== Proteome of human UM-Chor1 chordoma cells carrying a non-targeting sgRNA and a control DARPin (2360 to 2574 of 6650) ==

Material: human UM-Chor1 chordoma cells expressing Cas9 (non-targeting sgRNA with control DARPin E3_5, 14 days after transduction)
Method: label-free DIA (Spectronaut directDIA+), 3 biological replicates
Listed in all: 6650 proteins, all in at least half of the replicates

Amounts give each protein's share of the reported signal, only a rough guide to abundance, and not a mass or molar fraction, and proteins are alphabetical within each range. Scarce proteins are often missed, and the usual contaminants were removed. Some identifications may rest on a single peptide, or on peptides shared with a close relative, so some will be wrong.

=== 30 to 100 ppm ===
AAAS, Aladin
AARSD1, Alanyl-tRNA editing protein Aarsd1
ABCB1, ATP-dependent translocase ABCB1
ABI2, Abl interactor 2
ACIN1, Apoptotic chromatin condensation inducer in the nucleus
ACSS2, Acetyl-coenzyme A synthetase, cytoplasmic
ADH6, Alcohol dehydrogenase 6
AGPAT5, 1-acyl-sn-glycerol-3-phosphate acyltransferase epsilon
AGTRAP, Type-1 angiotensin II receptor-associated protein
AK3, GTP:AMP phosphotransferase AK3, mitochondrial
ALDH7A1, Alpha-aminoadipic semialdehyde dehydrogenase
ANO6, Anoctamin-6
APOBEC3C, DNA dC->dU-editing enzyme APOBEC-3C
ARFGEF1, Brefeldin A-inhibited guanine nucleotide-exchange protein 1
ARHGAP35, Rho GTPase-activating protein 35
ARIH1, E3 ubiquitin-protein ligase ARIH1
ATAD1, Outer mitochondrial transmembrane helix translocase
ATG4B, Cysteine protease ATG4B
ATP1B3, Sodium/potassium-transporting ATPase subunit beta-3
ATP2C1, Calcium-transporting ATPase type 2C member 1
ATP6V0C, V-type proton ATPase 16 kDa proteolipid subunit c
ATP6V1D, V-type proton ATPase subunit D
BABAM2, BRISC and BRCA1-A complex member 2
BAD, Bcl2-associated agonist of cell death
CAMK2G, Calcium/calmodulin-dependent protein kinase type II subunit gamma
CD9, CD9 antigen
CDK6, Cyclin-dependent kinase 6
CENPE, Centromere-associated protein E
CISD2, CDGSH iron-sulfur domain-containing protein 2
CLPB, Mitochondrial disaggregase
COPS7A, COP9 signalosome complex subunit 7a
COPS8, COP9 signalosome complex subunit 8
CSNK1A1, Casein kinase I isoform alpha
CSNK2A1, Casein kinase II subunit alpha
CSRP2, Cysteine and glycine-rich protein 2
CUL5, Cullin-5
CWF19L1, CWF19-like protein 1
DBR1, Lariat debranching enzyme
DCAF7, DDB1- and CUL4-associated factor 7
DCTN2, Dynactin subunit 2
DHX29, ATP-dependent RNA helicase DHX29
DIP2A, Disco-interacting protein 2 homolog A
DLGAP4, Disks large-associated protein 4
DNAAF10, Dynein axonemal assembly factor 10
DOCK1, Dedicator of cytokinesis protein 1
DOCK5, Dedicator of cytokinesis protein 5
DTX3L, E3 ubiquitin-protein ligase DTX3L
DUT, Deoxyuridine 5'-triphosphate nucleotidohydrolase, mitochondrial
EIF1AD, Probable RNA-binding protein EIF1AD
EIF2AK4, eIF-2-alpha kinase GCN2
ELMO2, Engulfment and cell motility protein 2
ELMOD2, ELMO domain-containing protein 2
ELOC, Elongin-C
EMC8, ER membrane protein complex subunit 8
EML3, Echinoderm microtubule-associated protein-like 3
ENSEMBL:ENSBTAP00000034412, taurus) similar to C4b-binding protein alpha chain
EPB41L1, Band 4.1-like protein 1
ERAL1, GTPase Era, mitochondrial
EXOC6B, Exocyst complex component 6B
FAM114A2, Protein FAM114A2
FAM50B, Protein FAM50B
FAM98B, Protein FAM98B
FARP1, FERM, ARHGEF and pleckstrin domain-containing protein 1
FBXO22, F-box only protein 22
FNTA, Protein farnesyltransferase/geranylgeranyltransferase type-1 subunit alpha
FTSJ3, pre-rRNA 2'-O-ribose RNA methyltransferase FTSJ3
GEMIN5, Gem-associated protein 5
GNB4, Guanine nucleotide-binding protein subunit beta-4
GPN1, GPN-loop GTPase 1
GRN, Progranulin
GSPT2, Eukaryotic peptide chain release factor GTP-binding subunit ERF3B
GTF2F1, General transcription factor IIF subunit 1
HACL1, 2-hydroxyacyl-CoA lyase 1
HERC4, Probable E3 ubiquitin-protein ligase HERC4
HNRNPLL, Heterogeneous nuclear ribonucleoprotein L-like
HSPA13, Heat shock 70 kDa protein 13
IDI1, Isopentenyl-diphosphate Delta-isomerase 1
IFIT2, Interferon-induced protein with tetratricopeptide repeats 2
IWS1, Protein IWS1 homolog
JPH2, Junctophilin-2
JPT1, Jupiter microtubule associated homolog 1
KDELR1, ER lumen protein-retaining receptor 1
KIAA0930, Uncharacterized protein KIAA0930
KIAA1217, Sickle tail protein homolog
KIF13B, Kinesin-like protein KIF13B
KLC1, Kinesin light chain 1
LAMTOR4, Ragulator complex protein LAMTOR4
LRP10, Low-density lipoprotein receptor-related protein 10
LSG1, Large subunit GTPase 1 homolog
LSM4, U6 snRNA-associated Sm-like protein LSm4
LYAR, Cell growth-regulating nucleolar protein
MAP7D1, MAP7 domain-containing protein 1
MARK2, Serine/threonine-protein kinase MARK2
MBNL1, Muscleblind-like protein 1
MCU, Calcium uniporter protein, mitochondrial
MFSD10, Major facilitator superfamily domain-containing protein 10
MON2, Protein MON2 homolog
MOSPD2, Motile sperm domain-containing protein 2
MPC1, Mitochondrial pyruvate carrier 1
MRE11, Double-strand break repair protein MRE11
MRPL14, Large ribosomal subunit protein uL14m
MRPL38, Large ribosomal subunit protein mL38
MRPL39, Large ribosomal subunit protein mL39
MRPL43, Large ribosomal subunit protein mL43
MRPS16, Small ribosomal subunit protein bS16m
MRPS7, Small ribosomal subunit protein uS7m
MRTO4, mRNA turnover protein 4 homolog
MSRA, Mitochondrial peptide methionine sulfoxide reductase
MTA3, Metastasis-associated protein MTA3
MTOR, Serine/threonine-protein kinase mTOR
MVK, Mevalonate kinase
MYD88, Myeloid differentiation primary response protein MyD88
MYL9, Myosin regulatory light polypeptide 9
MYO1E, Unconventional myosin-Ie
NBAS, NBAS subunit of NRZ tethering complex
NCDN, Neurochondrin
NCK2, Cytoplasmic protein NCK2
NDUFA13, NADH dehydrogenase [ubiquinone] 1 alpha subcomplex subunit 13
NEDD4, E3 ubiquitin-protein ligase NEDD4
NF2, Merlin
NIBAN1, Protein Niban 1
NISCH, Nischarin
NLE1, Notchless protein homolog 1
NMI, N-myc-interactor
NOB1, RNA-binding protein NOB1
NOC2L, Nucleolar complex protein 2 homolog
NOL9, Polynucleotide 5'-hydroxyl-kinase NOL9
NR2C2AP, Nuclear receptor 2C2-associated protein
NRAS, GTPase NRas
NRDC, Nardilysin
NUBP1, Cytosolic Fe-S cluster assembly factor NUBP1
OAS1, 2'-5'-oligoadenylate synthase 1
OSTF1, Osteoclast-stimulating factor 1
PARP10, Protein mono-ADP-ribosyltransferase PARP10
PARP9, Protein mono-ADP-ribosyltransferase PARP9
PDS5A, Sister chromatid cohesion protein PDS5 homolog A
PFN3, Profilin-3
PHF6, PHD finger protein 6
PLSCR1, Phospholipid scramblase 1
PNKP, Bifunctional polynucleotide phosphatase/kinase
POLR1A, DNA-directed RNA polymerase I subunit RPA1
PPP1R11, E3 ubiquitin-protein ligase PPP1R11
PPP1R3D, Protein phosphatase 1 regulatory subunit 3D
PPP2CB, Serine/threonine-protein phosphatase 2A catalytic subunit beta isoform
PRKAB2, 5'-AMP-activated protein kinase subunit beta-2
PRKAG2, 5'-AMP-activated protein kinase subunit gamma-2
PROCR, Endothelial protein C receptor
PRPS2, Ribose-phosphate pyrophosphokinase 2
PRRC2C, Protein PRRC2C
PTK2, Focal adhesion kinase 1
RAB23, Ras-related protein Rab-23
RAB4B, Ras-related protein Rab-4B
RASA1, Ras GTPase-activating protein 1
RBM28, RNA-binding protein 28
RHOT1, Mitochondrial Rho GTPase 1
ROCK1, Rho-associated protein kinase 1
ROMO1, Reactive oxygen species modulator 1
RPA3, Replication protein A 14 kDa subunit
RPP38, Ribonuclease P protein subunit p38
RSL24D1, Probable ribosome biogenesis protein RLP24
SCRN2, Secernin-2
SDAD1, Protein SDA1 homolog
SEPTIN6, Septin-6
SETD7, Histone-lysine N-methyltransferase SETD7
SKIC2, Superkiller complex protein 2
SLC12A2, Solute carrier family 12 member 2
SLC16A1, Monocarboxylate transporter 1
SLC1A5, Neutral amino acid transporter B(0)
SLC25A20, Mitochondrial carnitine/acylcarnitine carrier protein
SLC30A1, Proton-coupled zinc antiporter SLC30A1
SLC38A1, Sodium-coupled neutral amino acid symporter 1
SLC38A2, Sodium-coupled neutral amino acid symporter 2
SLC7A5, Large neutral amino acids transporter small subunit 1
SMARCB1, SWI/SNF-related matrix-associated actin-dependent regulator of chromatin subfamily B member 1
SMARCC2, SWI/SNF complex subunit SMARCC2
SMU1, WD40 repeat-containing protein SMU1
SNRPB2, U2 small nuclear ribonucleoprotein B''
SOAT1, Sterol O-acyltransferase 1
SPAG1, Sperm-associated antigen 1
SPCS1, Signal peptidase complex subunit 1
SPPL2A, Signal peptide peptidase-like 2A
SPRYD4, SPRY domain-containing protein 4
SRC, Proto-oncogene tyrosine-protein kinase Src
SRP19, Signal recognition particle 19 kDa protein
SRSF5, Serine/arginine-rich splicing factor 5
STUB1, E3 ubiquitin-protein ligase CHIP
SUPT5H, Transcription elongation factor SPT5
TACO1, Translational activator of cytochrome c oxidase 1
TAX1BP1, Tax1-binding protein 1
TAX1BP3, Tax1-binding protein 3
TBCE, Tubulin-specific chaperone E
TBK1, Serine/threonine-protein kinase TBK1
TEX264, Testis-expressed protein 264
THG1L, Probable tRNA(His) guanylyltransferase
THUMPD3, tRNA (guanine(6)-N(2))-methyltransferase THUMP3
TMEM192, Transmembrane protein 192
TOR1AIP2, Torsin-1A-interacting protein 2
TRAPPC5, Trafficking protein particle complex subunit 5
TRIM47, E3 ubiquitin-protein ligase TRIM47
TRIO, Triple functional domain protein
TRMT112, Multifunctional methyltransferase subunit TRM112-like protein
TSPAN6, Tetraspanin-6
TXNDC9, Thioredoxin domain-containing protein 9
UBFD1, Ubiquitin domain-containing protein UBFD1
UEVLD, Ubiquitin-conjugating enzyme E2 variant 3
VAC14, Protein VAC14 homolog
VLDLR, Very low-density lipoprotein receptor
VPS13C, Intermembrane lipid transfer protein VPS13C
VPS51, Vacuolar protein sorting-associated protein 51 homolog
VPS52, Vacuolar protein sorting-associated protein 52 homolog
VRK1, Serine/threonine-protein kinase VRK1
WBP11, WW domain-binding protein 11
WDR13, WD repeat-containing protein 13
WFS1, Wolframin
YIPF4, Protein YIPF4